## Outer membrane protein assembly factor BamB (bamB), Pseudomonas aeruginosa [Q9HXJ7]

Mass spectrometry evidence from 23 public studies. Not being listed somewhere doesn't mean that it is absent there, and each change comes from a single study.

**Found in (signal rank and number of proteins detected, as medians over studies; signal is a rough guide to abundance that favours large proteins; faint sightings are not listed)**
cultured cells (Pseudomonas aeruginosa with Pseudomonas phage WCHPA-P1)  rank 160 of 3400 (1 study)
cultured cells  rank 290 of 2500 (18 studies, middle half 220 to 420)
intracellular in epithelial cells (Pseudomonas aeruginosa with Homo sapiens)  rank 420 of 4200 (1 study)
pellicle biofilm  rank 450 of 1800 (1 study)
cultured cells (Pseudomonas aeruginosa with Pseudomonas phage phiKZ)  rank 650 of 3000 (2 studies, 220 to 1100)
cultured cells (Pseudomonas aeruginosa with Achromobacter xylosoxidans)  rank 420 of 840 (1 study)

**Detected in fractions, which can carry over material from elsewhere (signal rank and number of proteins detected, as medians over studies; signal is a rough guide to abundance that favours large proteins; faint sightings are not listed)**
cultured cells, extracellular vesicles  rank 170 of 1500 (2 studies, 100 to 240)
cultured cells, outer membrane  rank 140 of 490 (1 study)
cultured cells, membranes  rank 340 of 2000 (2 studies, 47 to 640)

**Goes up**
Pseudomonas aeruginosa clinical isolate LESB58 grown in cation-adjusted Mueller-Hinton broth | carbenicillin (4 h) vs untreated 4 h control | 2.1× (n=4)